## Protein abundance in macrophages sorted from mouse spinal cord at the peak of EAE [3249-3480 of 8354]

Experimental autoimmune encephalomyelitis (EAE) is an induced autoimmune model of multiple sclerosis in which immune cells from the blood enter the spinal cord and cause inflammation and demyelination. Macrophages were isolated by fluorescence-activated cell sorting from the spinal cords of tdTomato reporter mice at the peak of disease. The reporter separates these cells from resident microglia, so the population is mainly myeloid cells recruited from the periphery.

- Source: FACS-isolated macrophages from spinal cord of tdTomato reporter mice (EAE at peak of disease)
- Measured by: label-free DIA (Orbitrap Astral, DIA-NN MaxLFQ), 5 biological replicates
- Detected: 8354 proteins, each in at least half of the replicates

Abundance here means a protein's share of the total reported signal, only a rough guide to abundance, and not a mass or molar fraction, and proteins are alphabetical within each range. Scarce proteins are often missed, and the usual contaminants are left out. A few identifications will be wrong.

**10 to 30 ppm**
- Aacs
- Aak1
- Abca1
- Abca9
- Acer3
- Afg3l1
- Ago1
- Akap10
- Aldh6a1
- Alg1
- Apoo
- Araf
- Arfgap3
- Arhgap12
- Armc1
- Ate1
- Atxn3
- Bag1
- Bccip
- Bcl2l1
- Bicd2
- Bysl
- C3ar1
- Camk1
- Cbr4
- Ccdc9
- Ccz1
- Cd2bp2
- Cd84
- Cers5
- Cfap20
- Chd2
- Chtop
- Ciapin1
- Clpb
- Cmklr1
- Cnot7
- Cox6b1
- Crat
- Csnk1g1
- Ctbs
- Ctdp1
- D8Ertd738e
- Daxx
- Dcun1d3
- Ddhd1
- Dhx29
- Dhx30
- Dip2b
- Dna2
- Dnajc9
- Dock5
- Dok1
- Dok3
- Ei24
- Elac2
- Elane
- Ensa
- Eogt
- Ergic2
- Exoc2
- Fam20b
- Fanci
- Flad1
- Fndc3b
- Fyttd1
- Gclc
- Ggct
- Glrx2
- Gna15
- Gnl1
- Golga3
- Gphn
- Gss
- Hdac3
- Hmgn2
- Hs1bp3
- Ikbke
- Ints7
- Irak3
- Itgb7
- Itpa
- Kat8
- Kdm3a
- Kpna1
- Kri1
- Krr1
- Ktn1
- Ldlrap1
- Limd2
- Lpxn
- Lrrc40
- Lztfl1
- Man1b1
- Map1lc3b
- Map3k2
- Mcat
- Mfn1
- Mga
- Micos13
- Mink1
- Morf4l1
- Mprip
- Mrpl39
- Mrps22
- Mtm1
- Myh14
- Nab2
- Nadk2
- Nckipsd
- Ndufb2
- Necap1
- Nelfcd
- Nhp2
- Nifk
- Nol9
- Nr3c1
- Nt5dc1
- Ntmt1
- Nudcd2
- Ociad1
- Oplah
- Os9
- Osbpl10
- Osbpl3
- Otulin
- Paxbp1
- Pcf11
- Pdcd2
- Pdk1
- Pdpk1
- Pdxdc1
- Pex14
- Pgs1
- Phf11
- Pip5k1c
- Pla2g15
- Pnpla8
- Pofut2
- Poldip2
- Polr1c
- Polr2f
- Ppa2
- Ppih
- Ppip5k2
- Ppp2r5e
- Ppt2
- Prdx4
- Prim2
- Psd4
- Ptdss1
- Pten
- Ptges2
- Ptgr2
- Pwp2
- Rab44
- Rabgef1
- Ranbp9
- Rbbp9
- Rbm22
- Rbm26
- Rfc4
- Riok3
- Rmdn1
- Rnf2
- Rngtt
- Rpa3
- Rpl7l1
- Rsrc2
- RTRAF
- Runx1
- Sap30bp
- Sbf1
- Scyl1
- Sec24a
- Sh2b2
- Sigmar1
- Skic2
- Skic3
- Slc12a6
- Slc27a4
- Slc31a1
- Slc44a1
- Slc7a1
- Slirp
- Smad3
- Smpd4
- Sms
- Spty2d1
- Srd5a3
- Ssu72
- Strip1
- Stx6
- Tacc3
- Tamm41
- Tarbp1
- Tbc1d1
- Tbc1d22a
- Tbc1d9b
- Tbce
- Terf2
- Tfip11
- Tgfb1
- Thumpd2
- Timm17b
- Tlr7
- Tmem104
- Tmem115
- Tmem19
- Tmem259
- Tmem87a
- Tmem9b
- Traf1
- Trappc10
- Trim21
- Tsfm
- Ube2e2
- Ube2j1
- Ube2o
- Ube2q1
- Ube4b
- Ubl3
- Ubxn2b
- Uck2
- Uqcrh
- Usp19
- Vamp4
- Vapb
- Vps41
- Vrk2
- Vsir
- Xpo6